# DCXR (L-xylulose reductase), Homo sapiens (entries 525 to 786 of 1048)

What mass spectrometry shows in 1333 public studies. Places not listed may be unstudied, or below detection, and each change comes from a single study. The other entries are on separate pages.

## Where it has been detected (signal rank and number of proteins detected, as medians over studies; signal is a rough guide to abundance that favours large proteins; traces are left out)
neurons — #2000 of 5800 (1 study)
dorsolateral prefrontal cortex — #1400 of 2800 (1 study)
renal proximal tubular epithelial cells (Homo sapiens with BK polyomavirus) — #2300 of 7500 (1 study)
temporal lobe — #1600 of 3800 (1 study)
fibroblastic foci — #1200 of 2000 (2 studies, 840 to 1500)
1321N1 cells — #2800 of 11000 (1 study)
T24 cells — #1800 of 4400 (4 studies, 640 to 3000)
JSQ-3 cells — #1500 of 3300 (1 study)
high-grade glioma — #1800 of 4600 (1 study)
telencephalic organoids — #2100 of 5900 (1 study)
organotypic epidermis — #2200 of 6700 (1 study)
granulosa cells — #1800 of 4600 (3 studies, 1400 to 1900)
AsPC-1 cells — #2000 of 5300 (2 studies, 1700 to 2300)
AC16 cells — #2200 of 6500 (2 studies, 1600 to 2700)
HUVEC — #2200 of 6300 (6 studies, 1400 to 3700)
A549 cells (Homo sapiens with Human adenovirus C serotype 5) — #2000 of 5600 (1 study)
iPSC-derived neuronal cells — #2400 of 7600 (1 study)
HPB-ALL cells — #1600 of 3200 (1 study)
SGBS preadipocytes — #1400 of 2600 (1 study)
PEER cells — #1600 of 3400 (1 study)
SK-N-SH cells (Homo sapiens with Japanese encephalitis virus) — #1600 of 3200 (1 study)
CuFi-5 cells — #1700 of 3700 (1 study)
SU-DIPGXIII cells — #1400 of 2600 (1 study)
RC-K8 cells — #2400 of 7800 (1 study)
451Lu cells — #1700 of 4000 (1 study)
Burkitt lymphoma tumor — #1900 of 4900 (1 study)
sonicate fluid — #1400 of 2700 (1 study)
RH36 cells — #1800 of 4300 (1 study)
motor cortex — #1500 of 3000 (1 study)
BT-549 cells — #2100 of 5900 (4 studies, 1500 to 4300)
RPE1 cells — #1700 of 3800 (2 studies, 1600 to 1900)
DLD-1 cells — #1900 of 4600 (7 studies, 1300 to 2800)
HSC-6 cells — #1600 of 3200 (1 study)
KM12SM cells — #2300 of 6700 (1 study)
alveolar type 2 epithelial cells — #1400 of 2600 (1 study)
HFFF2 cells (Homo sapiens with Human betaherpesvirus 5) — #2300 of 6800 (1 study)
LX-2 cells — #2500 of 7300 (2 studies, 2000 to 2900)
A673 cells — #2200 of 5900 (2 studies, 2200 to 2300)
SK-N-SH cells (Homo sapiens with Severe acute respiratory syndrome coronavirus 2) — #2000 of 4600 (1 study)
naive pluripotent stem cells — #1900 of 4300 (1 study)
femoral artery — #1700 of 3600 (1 study)
pluripotent stem cells — #2200 of 5600 (1 study)
liver sinusoidal endothelial cells — #2400 of 6800 (1 study)
U2OS cells — #2100 of 5200 (16 studies, middle half 2000 to 2900)
HPAC cells — #1800 of 4100 (2 studies, 1400 to 2300)
iPSC-derived cardiac cells — #2400 of 6800 (1 study)
meningioma — #1400 of 2100 (1 study)
DAOY cells — #2500 of 7000 (1 study)
SUP-T1 cells — #1500 of 2700 (2 studies)
SK-N-BE(2) cells (Homo sapiens with Human alphaherpesvirus 3) — #2200 of 5600 (1 study)
HFFF2 cells — #2400 of 6700 (1 study)
dermal lymphatic endothelial cells — #2000 of 4600 (1 study)
amniotic fluid cells — #1600 of 2700 (1 study)
HPAF-II cells — #1800 of 3400 (2 studies, 960 to 2600)
JHOC-5 cells — #2500 of 6900 (2 studies, 1100 to 3900)
fibroblasts (Homo sapiens with Human betaherpesvirus 5) — #2500 of 6900 (1 study)
143B cells — #2000 of 4500 (1 study)
dermal microvascular endothelial cells — #2500 of 6700 (2 studies, 2000 to 2900)
HSB-2 cells — #1800 of 3300 (1 study)
MEL202 R625G-DEG cells — #2700 of 7900 (1 study)
pancreatic tumor epithelium — #1700 of 3200 (1 study)
induced pluripotent stem cells — #2600 of 7300 (17 studies, middle half 2200 to 3500)
osteosarcoma cells — #2600 of 7100 (1 study)
OECM-1 cells — #2500 of 6700 (1 study)
HaCaT cells (Homo sapiens with Human alphaherpesvirus 1) — #2300 of 5800 (1 study)
aortic valve — #1900 of 3800 (1 study)
MDA-MB-231 cells — #2300 of 5700 (19 studies, middle half 2000 to 2800)
3D bone model — #1800 of 3300 (1 study)
oral squamous cell carcinoma — #2100 of 4600 (1 study)
EA.hy926 cells — #2800 of 7900 (2 studies, 2700 to 2800)
HFF-1 cells — #2300 of 5400 (3 studies, 1900 to 2700)
myotubes — #1800 of 3500 (2 studies, 1300 to 2400)
N/TERT keratinocytes — #2100 of 4700 (1 study)
BT12 cells — #1500 of 2400 (1 study)
NALM-6 cells — #2800 of 8100 (1 study)
MO3.13 cells — #1800 of 3200 (1 study)
PC-3 cells — #2500 of 6400 (9 studies, middle half 2000 to 3200)
T-ALL cells — #2200 of 4800 (2 studies, 540 to 3900)
SNU-423 cells — #2600 of 6600 (1 study)
H4 neuroglioma cells — #1900 of 3500 (1 study)
endothelial cells — #1600 of 2700 (2 studies, 700 to 2600)
thymus — #1800 of 3100 (1 study)
limbal epithelial stem cells — #2100 of 4100 (1 study)
HPNE cells — #2300 of 4900 (1 study)
colon submucosa/wall — #1800 of 3000 (1 study)
luminal progenitor cells — #2500 of 5800 (1 study)
OKF6/TERT1 cells — #2100 of 4100 (1 study)
bronchoalveolar lavage fluid — #1800 of 3200 (2 studies, 1100 to 2600)
embryonic stem cells — #2700 of 7200 (5 studies, 710 to 4800)
cancer-associated fibroblasts — #2600 of 6700 (2 studies, 1700 to 3600)
HSMM-C3 cells — #2100 of 4100 (1 study)
92-1 cells — #1800 of 2900 (1 study)
iPSC-derived endothelial cells — #2700 of 6700 (1 study)
RKO cells — #2400 of 5200 (5 studies, 44 to 4000)
HCCLM3 cells — #2500 of 5800 (1 study)
A549 cells (Homo sapiens with Influenza A virus) — #2700 of 7100 (4 studies, 1800 to 4700)
SD-1 cells — #2500 of 5700 (1 study)
tumor pericytes — #2400 of 5600 (1 study)
SNU-C5 cells (Homo sapiens with Escherichia coli) — #3100 of 9100 (1 study)
mammary epithelial and breast cancer cell lines — #2200 of 4300 (1 study)
skin fibroblasts — #2300 of 5000 (4 studies, 1200 to 3200)
kidney endothelial cells — #3100 of 8500 (1 study)
KGN cells — #2000 of 3800 (2 studies, 1500 to 2600)
iPS cells — #2200 of 4300 (3 studies, 1800 to 2300)
aortic endothelial cells — #2600 of 6100 (2 studies, 1500 to 3700)
fibroblasts — #2700 of 6800 (5 studies, 2000 to 4700)
WM239A cells — #2800 of 7200 (1 study)
podocytes — #1700 of 2700 (2 studies, 1500 to 2000)
iPSC-derived neural cells — #3100 of 8300 (1 study)
H1792 cells — #1800 of 2900 (1 study)
UPMM3 cells — #1900 of 3200 (1 study)
SK-MEL-28 cells — #2800 of 7000 (2 studies, 1900 to 3800)
pancreatic stellate cells — #2200 of 4200 (1 study)
dermal fibroblasts — #2700 of 6400 (3 studies, 2300 to 3800)
carotid atherosclerotic plaque — #2300 of 4400 (1 study)
OCI-AML2 cells — #2500 of 5200 (2 studies, 2400 to 2600)
testis — #2200 of 3900 (2 studies, 1300 to 3000)
SNU-C5 cells — #3100 of 8000 (1 study)
JJN-3 cells — #3200 of 8400 (1 study)
U-87 MG cells — #3000 of 7400 (3 studies, 2000 to 3600)
P12-ICHIKAWA cells — #2000 of 3300 (1 study)
internal thoracic artery endothelial cells — #1900 of 3000 (1 study)
UPMM2 cells — #1900 of 3000 (1 study)
bone marrow mesenchymal stem cells — #2600 of 5500 (2 studies, 2500 to 2700)
2102Ep cells — #2000 of 3200 (1 study)
A549-ACE2 cells (Homo sapiens with Severe acute respiratory syndrome coronavirus 2) — #2600 of 5400 (2 studies, 1400 to 3800)
BxPC-3 cells — #2000 of 3400 (2 studies, 2000 to 2100)
activated CD4+ T cells — #2100 of 3400 (1 study)
A-498 cells — #3000 of 7400 (1 study)
kidney tubular epithelial cells — #3400 of 9200 (1 study)
endothelial colony forming cells — #3200 of 8300 (1 study)
lymphoblastoid cells — #2100 of 3600 (2 studies, 1500 to 2800)
cardiac endothelial cells — #3300 of 8400 (1 study)
A549-ACE2 cells — #2600 of 5400 (2 studies, 1400 to 3900)
HBEC3-KT cells — #2400 of 4600 (1 study)
BeWo b30 cells — #2300 of 4000 (1 study)
SCC-25 cells — #2000 of 3300 (1 study)
A549 cells — #2900 of 6500 (21 studies, middle half 2200 to 3100)
H9 embryonic stem cells — #2400 of 4600 (1 study)
iPSC-derived astrocytes (Homo sapiens with JC polyomavirus) — #3100 of 7600 (1 study)
A2780 cells — #3100 of 7300 (3 studies, 1700 to 3700)
keratinocytes — #2300 of 4000 (5 studies, 1300 to 2600)
BJ-5ta cells — #2900 of 6400 (1 study)
hTERT RPE-1 cells — #3200 of 7800 (2 studies)
NCI-H1568 cells — #3100 of 7200 (1 study)
THP-1 cells (Homo sapiens with Mycobacterium marinum) — #2000 of 3100 (1 study)
blood outgrowth endothelial cells — #3300 of 8300 (1 study)
Panc-1 cells — #3000 of 6600 (5 studies, 2400 to 4000)
HUVEC-CS cells — #2800 of 5900 (1 study)
lung endothelial cells — #3400 of 8500 (1 study)
SW480 and SW620 cells — #2200 of 3700 (1 study)
GP2d cells — #2900 of 6200 (1 study)
gingival fibroblasts (Homo sapiens with Human alphaherpesvirus 1) — #2700 of 5200 (1 study)
Panc 10.05 cells — #2700 of 5500 (1 study)
SCC61 cells — #2100 of 3300 (1 study)
pleura — #2800 of 5500 (1 study)
iPSC-derived myoblasts — #2800 of 5700 (1 study)
OMM2.3 cells — #2200 of 3300 (1 study)
cytotrophoblast progenitor cells — #2000 of 2900 (1 study)
hippocampal graft (Homo sapiens with Mus musculus) — #3300 of 7600 (1 study)
DU145 cells — #3000 of 6200 (2 studies, 2300 to 3600)
urothelial tumor cells — #2300 of 3700 (1 study)
AMO-1 cells — #2700 of 5300 (1 study)
HT-1080 cells — #3100 of 6600 (4 studies, 2400 to 3800)
IMR-32 cells — #2100 of 3200 (1 study)
Ewing sarcoma xenograft tumors (Homo sapiens with Mus musculus) — #2800 of 5600 (1 study)
bronchial epithelial cells — #2600 of 4600 (2 studies, 1500 to 3700)
THP-1 macrophages (Homo sapiens with Vaccinia virus) — #3200 of 7200 (1 study)
liver endothelial cells — #3500 of 8400 (1 study)
giant cell tumor of bone cells — #3200 of 7000 (1 study)
Hs 578T cells — #2900 of 5800 (1 study)
low-density neutrophils — #2200 of 3200 (1 study)
HMEC-1 cells — #2200 of 3300 (1 study)
UPMD2 cells — #2200 of 3200 (1 study)
GSC456 glioblastoma stem cells — #3200 of 7000 (1 study)
intracellular in epithelial cells (Pseudomonas aeruginosa with Homo sapiens) — #2500 of 4200 (1 study)
lentoid bodies — #3600 of 8700 (1 study)
HFF-1 cells (Homo sapiens with Human betaherpesvirus 5) — #2800 of 5100 (1 study)
LM3 cells — #2800 of 5300 (1 study)
lung microvascular endothelial cells — #2700 of 4600 (1 study)
bone marrow mesenchymal stromal cells — #2700 of 4800 (2 studies, 1800 to 3700)
cholangiocytes — #3400 of 7500 (1 study)
foreskin fibroblasts — #3400 of 7200 (1 study)
cardiac fibroblasts — #2500 of 3900 (1 study)
cancer cell lines — #3300 of 6900 (2 studies, 2900 to 3700)
embryoid bodies — #3400 of 7200 (1 study)
1BR3-hTERT cells — #3400 of 7400 (1 study)
KARPAS-45 cells — #2300 of 3400 (1 study)
brain endothelial cells — #3700 of 8500 (1 study)
tonsil — #2800 of 5000 (1 study)
SU.86.86 cells — #3600 of 7900 (1 study)
NCI-H2030 cells — #3000 of 5600 (2 studies, 2800 to 3300)
SKOV3-IP1 cells — #3300 of 6300 (1 study)
osteoblasts — #3400 of 7100 (1 study)
mature monocyte-derived dendritic cells (Homo sapiens with human herpesvirus 2) — #2500 of 3800 (1 study)
A375 cells — #3200 of 6100 (11 studies, middle half 2800 to 3700)
ovarian clear cell carcinoma cells — #3200 of 6100 (1 study)
stem cell-derived islets — #2800 of 4700 (1 study)
urothelial tumoroids — #2600 of 3800 (1 study)
MRC-5 cells — #3200 of 5900 (1 study)
A549-hACE2 cells — #3500 of 6700 (1 study)
A549-hACE2 cells (Homo sapiens with Severe acute respiratory syndrome coronavirus 2) — #3500 of 6700 (1 study)
mesenchymal stem cells — #3600 of 6900 (2 studies, 2800 to 4300)
HCT-15 cells — #3300 of 5900 (2 studies, 2400 to 4200)
MRC-5 cells (Homo sapiens with Simian adenovirus Y25 with Severe acute respiratory syndrome coronavirus 2) — #3400 of 5900 (1 study)
synovial fibroblasts — #3400 of 6000 (1 study)
H4 cells — #3100 of 5100 (1 study)
cultured breast cell line — #3700 of 6900 (1 study)
HFFF-TERT fibroblasts (Homo sapiens with Human betaherpesvirus 5) — #3700 of 7000 (2 studies, 3300 to 4100)
OV231 cells — #3800 of 7200 (1 study)
dental pulp stem cells — #2900 of 4400 (1 study)
AC16 cells (Homo sapiens with Severe acute respiratory syndrome coronavirus 2) — #3000 of 4400 (1 study)
iPSC-derived cardiomyocyte differentiation culture — #3000 of 4400 (1 study)
DKFZ-BT40 cells — #3500 of 5600 (1 study)
mesangial cells — #3800 of 6800 (1 study)
LM2 cells — #4000 of 7100 (1 study)
SK-MEL-239 cells — #3200 of 4700 (1 study)
UM-UC-3 cells — #3500 of 5200 (1 study)
GAMG cells — #4200 of 7400 (1 study)
OV81.2 cells — #4100 of 7200 (1 study)
NCI-H929 cells — #4500 of 8500 (1 study)
HFFF-TERT fibroblasts (Homo sapiens with human cytomegalovirus) — #4300 of 7300 (1 study)
A549-ACE2 cells (Homo sapiens with Severe acute respiratory syndrome-related coronavirus) — #3800 of 5700 (1 study)
ARPE-19 cells — #4100 of 6600 (2 studies, 3100 to 5000)
hESC-derived organoids — #4400 of 7200 (1 study)
RCC4 cells — #4200 of 6300 (1 study)
A549 cells (Homo sapiens with Simian adenovirus Y25 with Severe acute respiratory syndrome coronavirus 2) — #4200 of 6400 (1 study)
fibroblasts (Homo sapiens with Murine respirovirus) — #4700 of 7300 (1 study)
fibroblasts (Homo sapiens with human cytomegalovirus) — #4500 of 6600 (1 study)

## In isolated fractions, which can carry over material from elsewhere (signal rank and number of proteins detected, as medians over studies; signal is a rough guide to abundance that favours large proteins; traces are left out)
primary hepatocytes, culture medium — #16 of 870 (1 study)
liver, RIPA-soluble fraction — #27 of 2200 (1 study)
liver, low-speed pellet — #47 of 3600 (1 study)
hippocampus, RIPA buffer extract — #93 of 4200 (1 study)
liver, S9 fraction — #43 of 850 (1 study)
liver, microsomes — #98 of 3800 (1 study)
hippocampus, lysis buffer extract — #120 of 4300 (1 study)
RT4 cells, amyloid fraction — #69 of 1300 (1 study)
seminal plasma, extracellular vesicles — #92 of 2200 (1 study)
liver, RIPA-insoluble fraction — #77 of 1600 (1 study)
liver, mitochondria — #51 of 480 (1 study)
glomerulus, cellular fraction — #190 of 2300 (1 study)
K562 cells, mitochondria soluble fraction — #230 of 2200 (1 study)
retina, lysis buffer extract — #330 of 4400 (1 study)
substantia nigra, synaptosomes — #170 of 1100 (1 study)
HT-1197 cells, amyloid fraction — #200 of 1500 (1 study)
kidney tubulointerstitium, cellular fraction — #230 of 2000 (1 study)
kidney tubulointerstitium, extracellular matrix-enriched fraction — #210 of 1500 (1 study)
HepaRG cells, culture medium — #140 of 640 (1 study)
LNCaP cells, extracellular vesicles — #340 of 3800 (1 study)
glomerulus, extracellular matrix-enriched fraction — #180 of 1100 (1 study)
HEK293F cells, cytoplasm — #450 of 5700 (1 study)
angular gyrus, Sarkosyl-soluble fraction — #380 of 4000 (1 study)
MCF7 cells, membrane and organelle fraction — #300 of 1800 (1 study)
HCT116 cells, mitochondria — #220 of 1000 (1 study)
MCF7 cells, nucleus — #230 of 980 (1 study)
urine, extracellular vesicles — #310 of 1700 (5 studies, 230 to 800)
substantia nigra, neuromelanin granules — #320 of 1800 (1 study)
KE-37 cells, centrosomes — #420 of 3000 (1 study)
spinal cord, synaptoneurosomes — #580 of 5500 (1 study)
MIA PaCa-2 cells, soluble fraction — #370 of 2000 (1 study)
HEK293T cells, mitochondria — #440 of 2800 (3 studies, 280 to 600)
HEK293F cells, microsomes — #510 of 3500 (1 study)